SAP155 SIT4-associating protein SAP155 in Saccharomyces cerevisiae

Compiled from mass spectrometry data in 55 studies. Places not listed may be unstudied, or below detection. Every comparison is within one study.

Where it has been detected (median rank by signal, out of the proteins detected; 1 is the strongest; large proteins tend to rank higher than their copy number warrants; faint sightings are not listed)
colonies	no. 1100 of 2500 (1 study)
cultured cells	no. 1800 of 3600 (50 studies, middle half 1400 to 2000)

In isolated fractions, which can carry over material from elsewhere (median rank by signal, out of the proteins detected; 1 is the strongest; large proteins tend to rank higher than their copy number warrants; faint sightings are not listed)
cultured cells, soluble fraction	no. 500 of 2700 (1 study)

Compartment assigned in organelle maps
cytosol	yeast cells

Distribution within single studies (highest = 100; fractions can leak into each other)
fractions of cultured cells: whole 100, carbonate-washed membranes 61, ER membranes, Rtn1 immunoisolation 48, crude membranes 38

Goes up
desiccated and rehydrated soluble fraction vs total lysate, in clarified lysate of Saccharomyces cerevisiae BY4742 cells from log-phase culture: 1.6-fold (n=3)
ethanol vs glucose as carbon source, wild type, in Saccharomyces cerevisiae cells: 2.2-fold (n=4)

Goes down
nitrogen limitation (C/N 30) vs carbon limitation, in Saccharomyces cerevisiae chemostat cultures at dilution rate 0.2 per hour: 1.4-fold (n=2)
nitrogen limitation (C/N 50) vs carbon limitation, in Saccharomyces cerevisiae chemostat cultures at dilution rate 0.2 per hour: 1.5-fold (n=2)

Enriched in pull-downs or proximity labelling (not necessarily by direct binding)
microcystin-LR beads (rapamycin-treated cells) vs empty beads, in pull-downs from Saccharomyces cerevisiae cell lysates: 210-fold (n=3)
microcystin-LR beads (exponentially growing cells) vs empty beads, in pull-downs from Saccharomyces cerevisiae cell lysates: 360-fold (n=3)

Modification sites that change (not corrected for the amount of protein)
S253 phosphorylation (P43612): nitrogen starvation vs exponential growth, wild type, in Saccharomyces cerevisiae wild-type cells grown in synthetic dextrose complete medium: 2.2-fold lower (n=6)
S253 phosphorylation (P43612): starvation vs exponential growth, in Saccharomyces cerevisiae BY4741 cells: 2.1-fold lower (n=2)
S55 phosphorylation (P43612): 8 days of starvation vs exponential growth, both untreated, in Saccharomyces cerevisiae cells grown in SD medium: 3.7-fold higher (n=3)
S55 phosphorylation (P43612): nitrogen starvation vs exponential growth, wild type, in Saccharomyces cerevisiae wild-type cells grown in synthetic dextrose complete medium: 2-fold higher (n=6)
S55 phosphorylation (P43612): starvation vs exponential growth, in Saccharomyces cerevisiae BY4741 cells: 3.6-fold higher (n=2)
S58 phosphorylation (P43612): 8 days of starvation vs exponential growth, both untreated, in Saccharomyces cerevisiae cells grown in SD medium: 4.4-fold higher (n=3)
S58 phosphorylation (P43612): nitrogen starvation vs exponential growth, wild type, in Saccharomyces cerevisiae wild-type cells grown in synthetic dextrose complete medium: 1.7-fold higher (n=6)
S58 phosphorylation (P43612): starvation vs exponential growth, in Saccharomyces cerevisiae BY4741 cells: 5-fold higher (n=2)
S616 phosphorylation (P43612): 8 days of starvation vs exponential growth, both untreated, in Saccharomyces cerevisiae cells grown in SD medium: quantified only in day 8 untreated (n=3)
S64 phosphorylation (P43612): 8 days of starvation vs exponential growth, both untreated, in Saccharomyces cerevisiae cells grown in SD medium: quantified only in day 8 untreated (n=3)
S643 phosphorylation (P43612): starvation vs exponential growth, in Saccharomyces cerevisiae BY4741 cells: 4.5-fold higher (n=2)